Title: Rhodotorula toruloides Long-chain acyl-CoA synthetase (RHTO_04350) [M7WNY8]

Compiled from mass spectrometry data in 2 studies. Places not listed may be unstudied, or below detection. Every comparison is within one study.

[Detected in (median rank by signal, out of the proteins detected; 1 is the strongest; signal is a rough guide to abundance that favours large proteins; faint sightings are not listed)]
cultured cells [rank 1600 of 3000 (2 studies)]

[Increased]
xylose vs glucose as sole carbon source, in Rhodotorula toruloides CBS 14 cells grown in batch bioreactor cultures under nitrogen limitation: 2.5× (n=3)
168 h late stationary phase vs 48 h exponential phase, in Rhodotorula toruloides cells grown on xylose in batch bioreactors: 1.9× (n=3)